Vibrio cholerae VC_0098 (Methyl-accepting chemotaxis protein)

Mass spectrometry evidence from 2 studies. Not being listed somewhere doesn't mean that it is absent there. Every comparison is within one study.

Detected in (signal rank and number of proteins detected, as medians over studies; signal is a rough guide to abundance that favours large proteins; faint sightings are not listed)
• cultured cells	no. 320 of 2200 (1 study)

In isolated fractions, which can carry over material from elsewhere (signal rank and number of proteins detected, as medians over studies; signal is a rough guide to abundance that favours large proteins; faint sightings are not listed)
• cultured cells, membranes	no. 410 of 1700 (1 study)

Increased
• hapR complemented vs parent strain [Vibrio cholerae N16961 cells]: 1.8x (n=4)